## Protein content of whole-cell lysate from human HEK293T cells expressing tagged REEP5 (1 to 263 of 6325)

HEK293T cells were engineered to express a cleavable, epitope-tagged form of REEP5, a curvature-stabilizing protein that marks ER tubules. This is the starting lysate, made by Dounce homogenization, from which crude microsomes and then tag-immunoisolated ER vesicles were prepared.

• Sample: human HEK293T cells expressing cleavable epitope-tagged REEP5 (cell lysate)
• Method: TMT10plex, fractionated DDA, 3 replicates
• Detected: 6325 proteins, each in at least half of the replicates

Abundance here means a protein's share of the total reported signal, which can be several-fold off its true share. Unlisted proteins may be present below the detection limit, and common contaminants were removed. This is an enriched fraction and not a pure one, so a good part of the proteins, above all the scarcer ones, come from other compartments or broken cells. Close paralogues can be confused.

1. HSP90AB1 Heat shock protein HSP 90-beta [P08238] [11000 ppm, annotated in: cytoplasm and melanosome]
2. HSP90AA1 Heat shock protein HSP 90-alpha [P07900] [10000 ppm, annotated in: nucleus and cytoplasm]
3. HSPA8 Heat shock cognate 71 kDa protein [P11142] [10000 ppm, annotated in: cytoplasm and melanosome]
4. HSPA1A Heat shock 70 kDa protein 1A [P0DMV8] [8200 ppm, annotated in: cytoplasm and nucleus]
5. HSPD1 60 kDa heat shock protein, mitochondrial [P10809] [7200 ppm, annotated in: mitochondrion]
6. HSPA6 Heat shock 70 kDa protein 6 [P17066] [6300 ppm]
7. NPM1 Nucleophosmin [P06748] [6200 ppm, annotated in: nucleus and nucleolus]
8. HSPA2 Heat shock-related 70 kDa protein 2 [P54652] [6100 ppm, annotated in: cytoplasm and cytoskeleton]
9. HSPA1L Heat shock 70 kDa protein 1-like [P34931] [5900 ppm]
10. EEF2 Elongation factor 2 [P13639] [5900 ppm, annotated in: cytoplasm and nucleus]
11. HSPA5 Endoplasmic reticulum chaperone BiP [P11021] [5800 ppm, annotated in: endoplasmic reticulum and melanosome]
12. ENO1 Alpha-enolase [P06733] [5600 ppm, annotated in: cytoplasm and cell membrane]
13. EEF1A1P5 Putative elongation factor 1-alpha-like 3 [Q5VTE0] [5100 ppm, annotated in: cytoplasm]
14. NCL Nucleolin [P19338] [4900 ppm, annotated in: nucleus and nucleolus]
15. TUBA1C Tubulin alpha-1C chain [Q9BQE3] [4700 ppm, annotated in: cytoplasm and cytoskeleton]
16. TUBA1B Tubulin alpha-1B chain [P68363] [4700 ppm, annotated in: cytoplasm and cytoskeleton]
17. EIF4A1 Eukaryotic initiation factor 4A-I [P60842] [4400 ppm, annotated in: cytoplasm and perinuclear region]
18. ALDOA Fructose-bisphosphate aldolase A [P04075] [4200 ppm, annotated in: cytoplasm and myofibril]
19. PARP1 Poly [ADP-ribose] polymerase 1 [P09874] [4000 ppm, annotated in: chromosome and nucleus]
20. TUBA4A Tubulin alpha-4A chain [P68366] [3700 ppm, annotated in: cytoplasm and cytoskeleton]
21. MYH9 Myosin-9 [P35579] [3500 ppm, annotated in: cytoplasm and cytoskeleton]
22. GAPDH Glyceraldehyde-3-phosphate dehydrogenase [P04406] [3400 ppm, annotated in: cytoplasm and cytosol]
23. EZR Ezrin [P15311] [3400 ppm, annotated in: apical cell membrane and cell projection]
24. TUBB Tubulin beta chain [P07437] [3400 ppm, annotated in: cytoplasm and cytoskeleton]
25. HSP90AB3P Putative heat shock protein HSP 90-beta-3 [Q58FF7] [3400 ppm, annotated in: cytoplasm]
26. LDHB L-lactate dehydrogenase B chain [P07195] [3200 ppm, annotated in: cytoplasm and mitochondrion]
27. DDX5 Probable ATP-dependent RNA helicase DDX5 [P17844] [3100 ppm, annotated in: nucleus and nucleolus]
28. HSP90B1 Endoplasmin [P14625] [3100 ppm, annotated in: endoplasmic reticulum and sarcoplasmic reticulum lumen]
29. DYNC1H1 Cytoplasmic dynein 1 heavy chain 1 [Q14204] [3000 ppm, annotated in: cytoplasm and cytoskeleton]
30. YWHAE 14-3-3 protein epsilon [P62258] [3000 ppm, annotated in: nucleus and cytoplasm]
31. PHB2 Prohibitin-2 [Q99623] [3000 ppm, annotated in: mitochondrion and cytoplasm]
32. EIF3A Eukaryotic translation initiation factor 3 subunit A [Q14152] [2800 ppm, annotated in: cytoplasm]
33. RDX Radixin [P35241] [2800 ppm, annotated in: cell membrane and cytoplasm]
34. ATP5F1A ATP synthase F(1) complex subunit alpha, mitochondrial [P25705] [2700 ppm, annotated in: mitochondrion and cell membrane]
35. EEF1A2 Elongation factor 1-alpha 2 [Q05639] [2700 ppm, annotated in: endoplasmic reticulum]
36. MSN Moesin [P26038] [2700 ppm, annotated in: cell membrane and cytoplasm]
37. CCT8 T-complex protein 1 subunit theta [P50990] [2600 ppm, annotated in: cytoplasm and cytoskeleton]
38. PRDX1 Peroxiredoxin-1 [Q06830] [2600 ppm, annotated in: cytoplasm and melanosome]
39. HNRNPA2B1 Heterogeneous nuclear ribonucleoproteins A2/B1 [P22626] [2600 ppm, annotated in: nucleus and nucleoplasm]
40. TPR Nucleoprotein TPR [P12270] [2600 ppm, annotated in: nucleus and nuclear pore complex]
41. TUBB4B Tubulin beta-4B chain [P68371] [2600 ppm, annotated in: cytoplasm and cytoskeleton]
42. P4HB Protein disulfide-isomerase [P07237] [2500 ppm, annotated in: endoplasmic reticulum and melanosome]
43. DDX17 Probable ATP-dependent RNA helicase DDX17 [Q92841] [2500 ppm, annotated in: nucleus and nucleolus]
44. IARS1 Isoleucine--tRNA ligase, cytoplasmic [P41252] [2500 ppm, annotated in: cytoplasm and cytosol]
45. EPRS1 Bifunctional glutamate/proline--tRNA ligase [P07814] [2400 ppm, annotated in: cytoplasm and cytosol]
46. TUBB2B Tubulin beta-2B chain [Q9BVA1] [2400 ppm, annotated in: cytoplasm and cytoskeleton]
47. TUBB2A Tubulin beta-2A chain [Q13885] [2400 ppm, annotated in: cytoplasm and cytoskeleton]
48. CALR Calreticulin [P27797] [2300 ppm, annotated in: endoplasmic reticulum and cytoplasm]
49. CKB Creatine kinase B-type [P12277] [2300 ppm, annotated in: cytoplasm and cytosol]
50. EIF4A2 Eukaryotic initiation factor 4A-II [Q14240] [2300 ppm]
51. FASN Fatty acid synthase [P49327] [2300 ppm, annotated in: cytoplasm and melanosome]
52. ACLY ATP-citrate synthase [P53396] [2300 ppm, annotated in: cytoplasm and cytosol]
53. PGK1 Phosphoglycerate kinase 1 [P00558] [2300 ppm, annotated in: cytoplasm and cytosol]
54. DDX21 Nucleolar RNA helicase 2 [Q9NR30] [2200 ppm, annotated in: nucleus and nucleolus]
55. CCT5 T-complex protein 1 subunit epsilon [P48643] [2200 ppm, annotated in: cytoplasm and cytoskeleton]
56. PRKDC DNA-dependent protein kinase catalytic subunit [P78527] [2200 ppm, annotated in: nucleus and nucleolus]
57. MYH10 Myosin-10 [P35580] [2100 ppm, annotated in: cell projection and lamellipodium]
58. MDH2 Malate dehydrogenase, mitochondrial [P40926] [2100 ppm, annotated in: mitochondrion]
59. HNRNPU Heterogeneous nuclear ribonucleoprotein U [Q00839] [2000 ppm, annotated in: nucleus and chromosome]
60. TRAP1 Heat shock protein 75 kDa, mitochondrial [Q12931] [2000 ppm, annotated in: mitochondrion]
61. CSE1L Exportin-2 [P55060] [2000 ppm, annotated in: cytoplasm and nucleus]
62. HSPE1 10 kDa heat shock protein, mitochondrial [P61604] [2000 ppm, annotated in: mitochondrion]
63. PKM Pyruvate kinase PKM [P14618] [1900 ppm, annotated in: cytoplasm and nucleus]
64. XRCC5 X-ray repair cross-complementing protein 5 [P13010] [1900 ppm, annotated in: nucleus and nucleolus]
65. CLTC Clathrin heavy chain 1 [Q00610] [1900 ppm, annotated in: cytoplasmic vesicle membrane and membrane]
66. HSPA9 Stress-70 protein, mitochondrial [P38646] [1900 ppm, annotated in: mitochondrion and nucleus]
67. PPIA Peptidyl-prolyl cis-trans isomerase A [P62937] [1900 ppm, annotated in: cytoplasm and secreted]
68. SPTAN1 Spectrin alpha chain, non-erythrocytic 1 [Q13813] [1800 ppm, annotated in: cytoplasm and cytoskeleton]
69. ANXA6 Annexin A6 [P08133] [1800 ppm, annotated in: cytoplasm and melanosome]
70. EIF4G1 Eukaryotic translation initiation factor 4 gamma 1 [Q04637] [1800 ppm, annotated in: cytoplasm and nucleus]
71. LRPPRC Leucine-rich PPR motif-containing protein, mitochondrial [P42704] [1800 ppm, annotated in: mitochondrion and nucleus]
72. VIM Vimentin [P08670] [1800 ppm, annotated in: cytoplasm and cytoskeleton]
73. PGD 6-phosphogluconate dehydrogenase, decarboxylating [P52209] [1800 ppm, annotated in: cytoplasm]
74. TUFM Elongation factor Tu, mitochondrial [P49411] [1700 ppm, annotated in: mitochondrion]
75. NME2 Nucleoside diphosphate kinase B [P22392] [1700 ppm, annotated in: cytoplasm and cell projection]
76. SUPT16H FACT complex subunit SPT16 [Q9Y5B9] [1700 ppm, annotated in: nucleus and chromosome]
77. EIF4A3 Eukaryotic initiation factor 4A-III [P38919] [1700 ppm, annotated in: nucleus and cytoplasm]
78. YWHAZ 14-3-3 protein zeta/delta [P63104] [1700 ppm, annotated in: cytoplasm and melanosome]
79. CCT7 T-complex protein 1 subunit eta [Q99832] [1700 ppm, annotated in: cytoplasm]
80. RPS9 Small ribosomal subunit protein uS4 [P46781] [1600 ppm, annotated in: cytoplasm and nucleus]
81. EIF5A Eukaryotic translation initiation factor 5A-1 [P63241] [1600 ppm, annotated in: cytoplasm and nucleus]
82. CCT6A T-complex protein 1 subunit zeta [P40227] [1600 ppm, annotated in: cytoplasm]
83. TKT Transketolase [P29401] [1600 ppm]
84. GARS1 Glycine--tRNA ligase [P41250] [1500 ppm, annotated in: cytoplasm and cell projection]
85. UBA1 Ubiquitin-like modifier-activating enzyme 1 [P22314] [1500 ppm, annotated in: cytoplasm and mitochondrion]
86. PDIA3 Protein disulfide-isomerase A3 [P30101] [1500 ppm, annotated in: endoplasmic reticulum and melanosome]
87. EEF1G Elongation factor 1-gamma [P26641] [1500 ppm]
88. HSPA4 Heat shock 70 kDa protein 4 [P34932] [1500 ppm, annotated in: cytoplasm]
89. EPB41L2 Band 4.1-like protein 2 [O43491] [1500 ppm, annotated in: cytoplasm and cytoskeleton]
90. ATP5F1B ATP synthase F(1) complex subunit beta, mitochondrial [P06576] [1500 ppm, annotated in: mitochondrion]
91. CCT3 T-complex protein 1 subunit gamma [P49368] [1500 ppm, annotated in: cytoplasm]
92. NASP Nuclear autoantigenic sperm protein [P49321] [1500 ppm, annotated in: cytoplasm and nucleus]
93. SMC1A Structural maintenance of chromosomes protein 1A [Q14683] [1500 ppm, annotated in: nucleus and chromosome]
94. RPS3 Small ribosomal subunit protein uS3 [P23396] [1500 ppm, annotated in: cytoplasm and nucleus]
95. HNRNPR Heterogeneous nuclear ribonucleoprotein R [O43390] [1500 ppm, annotated in: nucleus and microsome]
96. HNRNPA1 Heterogeneous nuclear ribonucleoprotein A1 [P09651] [1500 ppm, annotated in: nucleus and cytoplasm]
97. COPA Coatomer subunit alpha [P53621] [1500 ppm, annotated in: cytoplasm and Golgi]
98. RPS4X Small ribosomal subunit protein eS4, X isoform [P62701] [1500 ppm, annotated in: cytoplasm and nucleus]
99. YWHAG 14-3-3 protein gamma [P61981] [1400 ppm, annotated in: cytoplasm and cytosol]
100. TPI1 Triosephosphate isomerase [P60174] [1400 ppm, annotated in: cytoplasm]
101. HNRNPK Heterogeneous nuclear ribonucleoprotein K [P61978] [1400 ppm, annotated in: cytoplasm and nucleus]
102. ANP32A Acidic leucine-rich nuclear phosphoprotein 32 family member A [P39687] [1400 ppm, annotated in: nucleus and cytoplasm]
103. RPL6 Large ribosomal subunit protein eL6 [Q02878] [1400 ppm, annotated in: cytoplasm and cytosol]
104. BCHE Cholinesterase [P06276] [1400 ppm, annotated in: secreted]
105. STIP1 Stress-induced-phosphoprotein 1 [P31948] [1400 ppm, annotated in: cytoplasm and nucleus]
106. DARS1 Aspartate--tRNA ligase, cytoplasmic [P14868] [1400 ppm, annotated in: cytoplasm and cytosol]
107. SYNCRIP Heterogeneous nuclear ribonucleoprotein Q [O60506] [1400 ppm, annotated in: cytoplasm and microsome]
108. TUBB3 Tubulin beta-3 chain [Q13509] [1400 ppm, annotated in: cytoplasm and cytoskeleton]
109. PYGL Glycogen phosphorylase, liver form [P06737] [1400 ppm, annotated in: cytoplasm and cytosol]
110. SSBP1 Single-stranded DNA-binding protein, mitochondrial [Q04837] [1400 ppm, annotated in: mitochondrion]
111. RPL3 Large ribosomal subunit protein uL3 [P39023] [1400 ppm, annotated in: nucleus and nucleolus]
112. PFN1 Profilin-1 [P07737] [1400 ppm, annotated in: cytoplasm and cytoskeleton]
113. TUBB4A Tubulin beta-4A chain [P04350] [1400 ppm, annotated in: cytoplasm and cytoskeleton]
114. LDHA L-lactate dehydrogenase A chain [P00338] [1400 ppm, annotated in: cytoplasm]
115. ALDOC Fructose-bisphosphate aldolase C [P09972] [1400 ppm]
116. XRCC6 X-ray repair cross-complementing protein 6 [P12956] [1400 ppm, annotated in: nucleus and chromosome]
117. NAA15 N-alpha-acetyltransferase 15, NatA auxiliary subunit [Q9BXJ9] [1400 ppm, annotated in: cytoplasm and nucleus]
118. RPS3A Small ribosomal subunit protein eS1 [P61247] [1400 ppm, annotated in: cytoplasm and nucleus]
119. CCT2 T-complex protein 1 subunit beta [P78371] [1400 ppm, annotated in: cytoplasm]
120. DDX39B Spliceosome RNA helicase DDX39B [Q13838] [1300 ppm, annotated in: nucleus and cytoplasm]
121. DDX39A ATP-dependent RNA helicase DDX39A [O00148] [1300 ppm, annotated in: nucleus and cytoplasm]
122. SNRNP200 U5 small nuclear ribonucleoprotein 200 kDa helicase [O75643] [1300 ppm, annotated in: nucleus]
123. MTHFD1 C-1-tetrahydrofolate synthase, cytoplasmic [P11586] [1300 ppm, annotated in: cytoplasm]
124. DHX9 ATP-dependent RNA helicase A [Q08211] [1300 ppm, annotated in: nucleus and nucleoplasm]
125. EIF3L Eukaryotic translation initiation factor 3 subunit L [Q9Y262] [1300 ppm, annotated in: cytoplasm]
126. PHB1 Prohibitin 1 [P35232] [1300 ppm, annotated in: mitochondrion and nucleus]
127. PRPF8 Pre-mRNA-processing-splicing factor 8 [Q6P2Q9] [1300 ppm, annotated in: nucleus]
128. PDIA4 Protein disulfide-isomerase A4 [P13667] [1300 ppm, annotated in: endoplasmic reticulum and melanosome]
129. QARS1 Glutamine--tRNA ligase [P47897] [1300 ppm, annotated in: cytoplasm and cytosol]
130. SLC25A5 ADP/ATP translocase 2 [P05141] [1300 ppm, annotated in: mitochondrion and membrane]
131. HADH Hydroxyacyl-coenzyme A dehydrogenase, mitochondrial [Q16836] [1300 ppm, annotated in: mitochondrion]
132. PRDX2 Peroxiredoxin-2 [P32119] [1300 ppm, annotated in: cytoplasm]
133. RPS16 Small ribosomal subunit protein uS9 [P62249] [1300 ppm, annotated in: cytoplasm and nucleus]
134. SMC3 Structural maintenance of chromosomes protein 3 [Q9UQE7] [1300 ppm, annotated in: nucleus and chromosome]
135. YARS1 Tyrosine--tRNA ligase, cytoplasmic [P54577] [1300 ppm, annotated in: cytoplasm and nucleus]
136. GCN1 Stalled ribosome sensor GCN1 [Q92616] [1200 ppm, annotated in: cytoplasm]
137. RARS1 Arginine--tRNA ligase, cytoplasmic [P54136] [1200 ppm, annotated in: cytoplasm and cytosol]
138. TOP1 DNA topoisomerase 1 [P11387] [1200 ppm, annotated in: nucleus and nucleolus]
139. CS Citrate synthase, mitochondrial [O75390] [1200 ppm, annotated in: mitochondrion]
140. FKBP4 Peptidyl-prolyl cis-trans isomerase FKBP4 [Q02790] [1200 ppm, annotated in: cytoplasm and cytosol]
141. RANGAP1 Ran GTPase-activating protein 1 [P46060] [1200 ppm, annotated in: cytoplasm and nucleus]
142. TCP1 T-complex protein 1 subunit alpha [P17987] [1200 ppm, annotated in: cytoplasm and cytosol]
143. ST13 Hsc70-interacting protein [P50502] [1200 ppm, annotated in: cytoplasm]
144. HNRNPC Heterogeneous nuclear ribonucleoproteins C1/C2 [P07910] [1200 ppm, annotated in: nucleus]
145. EEF1D Elongation factor 1-delta [P29692] [1200 ppm, annotated in: nucleus]
146. ATP1A1 Sodium/potassium-transporting ATPase subunit alpha-1 [P05023] [1200 ppm, annotated in: cell membrane and basolateral cell membrane]
147. RPL4 Large ribosomal subunit protein uL4 [P36578] [1200 ppm, annotated in: cytoplasm]
148. NME1 Nucleoside diphosphate kinase A [P15531] [1100 ppm, annotated in: cytoplasm and nucleus]
149. EIF5B Eukaryotic translation initiation factor 5B [O60841] [1100 ppm, annotated in: cytoplasm]
150. YWHAH 14-3-3 protein eta [Q04917] [1100 ppm]
151. AHCY Adenosylhomocysteinase [P23526] [1100 ppm, annotated in: cytoplasm and melanosome]
152. ILF3 Interleukin enhancer-binding factor 3 [Q12906] [1100 ppm, annotated in: nucleus and nucleolus]
153. SMC2 Structural maintenance of chromosomes protein 2 [O95347] [1100 ppm, annotated in: nucleus and cytoplasm]
154. NPEPPS Puromycin-sensitive aminopeptidase [P55786] [1100 ppm, annotated in: cytoplasm and cytosol]
155. FLNA Filamin-A [P21333] [1100 ppm, annotated in: cytoplasm and cell cortex]
156. VCL Vinculin [P18206] [1100 ppm, annotated in: cell membrane and cell junction]
157. RPLP0 Large ribosomal subunit protein uL10 [P05388] [1100 ppm, annotated in: nucleus and cytoplasm]
158. SET Protein SET [Q01105] [1100 ppm, annotated in: cytoplasm and cytosol]
159. PLEC Plectin [Q15149] [1100 ppm, annotated in: cytoplasm and cytoskeleton]
160. HDLBP Vigilin [Q00341] [1100 ppm, annotated in: cytoplasm and nucleus]
161. CSDE1 Cold shock domain-containing protein E1 [O75534] [1100 ppm, annotated in: cytoplasm and stress granule]
162. SPTBN1 Spectrin beta chain, non-erythrocytic 1 [Q01082] [1100 ppm, annotated in: cytoplasm and cytoskeleton]
163. EEF1B2 Elongation factor 1-beta [P24534] [1100 ppm]
164. H4C1 Histone H4 [P62805] [1100 ppm, annotated in: nucleus and chromosome]
165. TOP2B DNA topoisomerase 2-beta [Q02880] [1100 ppm, annotated in: nucleus and nucleolus]
166. VCP Transitional endoplasmic reticulum ATPase [P55072] [1100 ppm, annotated in: cytoplasm and cytosol]
167. RPS11 Small ribosomal subunit protein uS17 [P62280] [1000 ppm, annotated in: cytoplasm and nucleus]
168. RPL5 Large ribosomal subunit protein uL18 [P46777] [1000 ppm, annotated in: cytoplasm and nucleus]
169. RAN GTP-binding nuclear protein Ran [P62826] [1000 ppm, annotated in: nucleus and cytoplasm]
170. PSMA2 Proteasome subunit alpha type-2 [P25787] [1000 ppm, annotated in: cytoplasm and nucleus]
171. MCM3 DNA replication licensing factor MCM3 [P25205] [1000 ppm, annotated in: nucleus and chromosome]
172. KTN1 Kinectin [Q86UP2] [1000 ppm, annotated in: endoplasmic reticulum]
173. LARS1 Leucine--tRNA ligase, cytoplasmic [Q9P2J5] [1000 ppm, annotated in: cytoplasm]
174. RPL19 Large ribosomal subunit protein eL19 [P84098] [1000 ppm, annotated in: cytoplasm]
175. YWHAB 14-3-3 protein beta/alpha [P31946] [1000 ppm, annotated in: cytoplasm and melanosome]
176. ANP32B Acidic leucine-rich nuclear phosphoprotein 32 family member B [Q92688] [1000 ppm, annotated in: nucleus and cytoplasm]
177. PHGDH D-3-phosphoglycerate dehydrogenase [O43175] [1000 ppm]
178. IMPDH2 Inosine-5'-monophosphate dehydrogenase 2 [P12268] [1000 ppm, annotated in: cytoplasm and nucleus]
179. BCLAF1 Bcl-2-associated transcription factor 1 [Q9NYF8] [1000 ppm, annotated in: cytoplasm and nucleus]
180. SLC25A6 ADP/ATP translocase 3 [P12236] [1000 ppm, annotated in: mitochondrion and membrane]
181. KARS1 Lysine--tRNA ligase [Q15046] [1000 ppm, annotated in: cytoplasm and cytosol]
182. YWHAQ 14-3-3 protein theta [P27348] [1000 ppm, annotated in: cytoplasm]
183. AARS1 Alanine--tRNA ligase, cytoplasmic [P49588] [990 ppm, annotated in: cytoplasm and nucleus]
184. HYOU1 Hypoxia up-regulated protein 1 [Q9Y4L1] [990 ppm, annotated in: endoplasmic reticulum]
185. DNAJC7 DnaJ homolog subfamily C member 7 [Q99615] [990 ppm, annotated in: cytoplasm and nucleus]
186. IMMT MICOS complex subunit MIC60 [Q16891] [980 ppm, annotated in: mitochondrion]
187. ABCF2 ATP-binding cassette sub-family F member 2 [Q9UG63] [980 ppm]
188. SF3B3 Splicing factor 3B subunit 3 [Q15393] [970 ppm, annotated in: nucleus]
189. PPP2R1A Serine/threonine-protein phosphatase 2A 65 kDa regulatory subunit A alpha isoform [P30153] [970 ppm, annotated in: cytoplasm and nucleus]
190. SF3A1 Splicing factor 3A subunit 1 [Q15459] [970 ppm, annotated in: nucleus]
191. CAD Multifunctional protein CAD [P27708] [970 ppm, annotated in: cytoplasm and nucleus]
192. PDCD6IP Programmed cell death 6-interacting protein [Q8WUM4] [960 ppm, annotated in: cytoplasm and cytosol]
193. DDB1 DNA damage-binding protein 1 [Q16531] [960 ppm, annotated in: cytoplasm and nucleus]
194. TUBB6 Tubulin beta-6 chain [Q9BUF5] [950 ppm, annotated in: cytoplasm and cytoskeleton]
195. CAND1 Cullin-associated NEDD8-dissociated protein 1 [Q86VP6] [950 ppm, annotated in: cytoplasm and nucleus]
196. PSMD13 26S proteasome non-ATPase regulatory subunit 13 [Q9UNM6] [950 ppm]
197. IGF2BP1 Insulin-like growth factor 2 mRNA-binding protein 1 [Q9NZI8] [940 ppm, annotated in: nucleus and cytoplasm]
198. PA2G4 Proliferation-associated protein 2G4 [Q9UQ80] [940 ppm, annotated in: cytoplasm and nucleus]
199. SF3B1 Splicing factor 3B subunit 1 [O75533] [930 ppm, annotated in: nucleus]
200. VPS29 Vacuolar protein sorting-associated protein 29 [Q9UBQ0] [920 ppm, annotated in: cytoplasm and membrane]
201. SRSF1 Serine/arginine-rich splicing factor 1 [Q07955] [920 ppm, annotated in: cytoplasm and nucleus]
202. SMC4 Structural maintenance of chromosomes protein 4 [Q9NTJ3] [920 ppm, annotated in: nucleus and cytoplasm]
203. SF3B2 Splicing factor 3B subunit 2 [Q13435] [920 ppm, annotated in: nucleus]
204. RTCB RNA-splicing ligase RtcB homolog [Q9Y3I0] [910 ppm, annotated in: nucleus and cytoplasm]
205. RBBP4 Histone-binding protein RBBP4 [Q09028] [910 ppm, annotated in: nucleus and chromosome]
206. TLN1 Talin-1 [Q9Y490] [900 ppm, annotated in: cell projection and ruffle membrane]
207. EFTUD2 116 kDa U5 small nuclear ribonucleoprotein component [Q15029] [900 ppm, annotated in: nucleus]
208. FLNB Filamin-B [O75369] [900 ppm, annotated in: cytoplasm and cell cortex]
209. RPS2 Small ribosomal subunit protein uS5 [P15880] [890 ppm, annotated in: cytoplasm and nucleus]
210. ACTN4 Alpha-actinin-4 [O43707] [890 ppm, annotated in: nucleus and cytoplasm]
211. RPS8 Small ribosomal subunit protein eS8 [P62241] [880 ppm, annotated in: cytoplasm and membrane]
212. FUS RNA-binding protein FUS [P35637] [880 ppm, annotated in: nucleus]
213. PRDX4 Peroxiredoxin-4 [Q13162] [880 ppm, annotated in: cytoplasm and endoplasmic reticulum]
214. PCNA Proliferating cell nuclear antigen [P12004] [870 ppm, annotated in: nucleus]
215. CHD4 Chromodomain-helicase-DNA-binding protein 4 [Q14839] [870 ppm, annotated in: nucleus and cytoplasm]
216. GMPS GMP synthase [glutamine-hydrolyzing] [P49915] [870 ppm, annotated in: cytoplasm and cytosol]
217. NONO Non-POU domain-containing octamer-binding protein [Q15233] [870 ppm, annotated in: nucleus and nucleolus]
218. COPB2 Coatomer subunit beta' [P35606] [870 ppm, annotated in: cytoplasm and cytosol]
219. CAP1 Adenylyl cyclase-associated protein 1 [Q01518] [860 ppm, annotated in: cell membrane]
220. PSMD1 26S proteasome non-ATPase regulatory subunit 1 [Q99460] [860 ppm]
221. MKI67 Proliferation marker protein Ki-67 [P46013] [850 ppm, annotated in: chromosome and nucleus]
222. KPNB1 Importin subunit beta-1 [Q14974] [840 ppm, annotated in: cytoplasm and nucleus]
223. CANX Calnexin [P27824] [840 ppm, annotated in: endoplasmic reticulum and mitochondrion]
224. RPL27 Large ribosomal subunit protein eL27 [P61353] [830 ppm, annotated in: cytoplasm and cytosol]
225. ARCN1 Coatomer subunit delta [P48444] [820 ppm, annotated in: cytoplasm and Golgi]
226. GLUD1 Glutamate dehydrogenase 1, mitochondrial [P00367] [800 ppm, annotated in: mitochondrion and endoplasmic reticulum]
227. PABPC4 Polyadenylate-binding protein 4 [Q13310] [800 ppm, annotated in: cytoplasm]
228. DDX1 ATP-dependent RNA helicase DDX1 [Q92499] [790 ppm, annotated in: nucleus and cytoplasm]
229. HUWE1 E3 ubiquitin-protein ligase HUWE1 [Q7Z6Z7] [790 ppm, annotated in: cytoplasm and nucleus]
230. POR NADPH--cytochrome P450 reductase [P16435] [790 ppm, annotated in: endoplasmic reticulum]
231. RANBP2 E3 SUMO-protein ligase RanBP2 [P49792] [790 ppm, annotated in: nucleus and nuclear pore complex]
232. CCT6B T-complex protein 1 subunit zeta-2 [Q92526] [790 ppm, annotated in: cytoplasm]
233. DSP Desmoplakin [P15924] [780 ppm, annotated in: cell junction and desmosome]
234. RBBP7 Histone-binding protein RBBP7 [Q16576] [780 ppm, annotated in: nucleus]
235. TCOF1 Treacle protein [Q13428] [780 ppm, annotated in: nucleus and nucleolus]
236. VDAC1 Non-selective voltage-gated ion channel VDAC1 [P21796] [780 ppm, annotated in: mitochondrion and cell membrane]
237. SLC3A2 Amino acid transporter heavy chain SLC3A2 [P08195] [780 ppm, annotated in: apical cell membrane and cell membrane]
238. DHX30 ATP-dependent RNA helicase DHX30 [Q7L2E3] [770 ppm, annotated in: cytoplasm and mitochondrion]
239. HNRNPA3 Heterogeneous nuclear ribonucleoprotein A3 [P51991] [770 ppm, annotated in: nucleus]
240. TOP2A DNA topoisomerase 2-alpha [P11388] [770 ppm, annotated in: cytoplasm and nucleus]
241. EIF3I Eukaryotic translation initiation factor 3 subunit I [Q13347] [770 ppm, annotated in: cytoplasm]
242. PABPC1 Polyadenylate-binding protein 1 [P11940] [770 ppm, annotated in: cytoplasm and stress granule]
243. VDAC2 Non-selective voltage-gated ion channel VDAC2 [P45880] [770 ppm, annotated in: mitochondrion and membrane]
244. PSAT1 Phosphoserine aminotransferase [Q9Y617] [770 ppm]
245. ANP32D Acidic leucine-rich nuclear phosphoprotein 32 family member D [O95626] [770 ppm]
246. SMARCA5 SWI/SNF-related matrix-associated actin-dependent regulator of chromatin subfamily A member 5 [O60264] [770 ppm, annotated in: nucleus and chromosome]
247. RPL17 Large ribosomal subunit protein uL22 [P18621] [770 ppm, annotated in: cytoplasm]
248. XPO1 Exportin-1 [O14980] [760 ppm, annotated in: cytoplasm and nucleus]
249. SAFB2 Scaffold attachment factor B2 [Q14151] [760 ppm, annotated in: cytoplasm and nucleus]
250. SRRM2 Serine/arginine repetitive matrix protein 2 [Q9UQ35] [760 ppm, annotated in: nucleus]
251. SLC25A13 Electrogenic aspartate/glutamate antiporter SLC25A13, mitochondrial [Q9UJS0] [760 ppm, annotated in: mitochondrion]
252. HADHA Trifunctional enzyme subunit alpha, mitochondrial [P40939] [760 ppm, annotated in: mitochondrion]
253. PAICS Bifunctional phosphoribosylaminoimidazole carboxylase/phosphoribosylaminoimidazole succinocarboxamide synthetase [P22234] [750 ppm]
254. RPL7 Large ribosomal subunit protein uL30 [P18124] [750 ppm, annotated in: cytoplasm]
255. STRAP Serine-threonine kinase receptor-associated protein [Q9Y3F4] [750 ppm, annotated in: cytoplasm and nucleus]
256. CCT4 T-complex protein 1 subunit delta [P50991] [750 ppm, annotated in: cytoplasm and melanosome]
257. RPN1 Dolichyl-diphosphooligosaccharide--protein glycosyltransferase subunit 1 [P04843] [740 ppm, annotated in: endoplasmic reticulum and melanosome]
258. CACYBP Calcyclin-binding protein [Q9HB71] [740 ppm, annotated in: nucleus and cytoplasm]
259. ANXA2 Annexin A2 [P07355] [740 ppm, annotated in: secreted and extracellular space]
260. PLS3 Plastin-3 [P13797] [730 ppm, annotated in: cytoplasm]
261. MIA3 Transport and Golgi organization protein 1 homolog [Q5JRA6] [730 ppm, annotated in: endoplasmic reticulum]
262. CTPS1 CTP synthase 1 [P17812] [730 ppm, annotated in: cytoplasm and cytosol]
263. CKAP5 Cytoskeleton-associated protein 5 [Q14008] [720 ppm, annotated in: cytoplasm and cytoskeleton]

Cytosolic chaperones (HSP90 alpha and beta, HSC70), translation factors, glycolytic enzymes and tubulins lead the list, as expected for cultured human cells. ER lumenal chaperones such as BiP and endoplasmin are also near the top.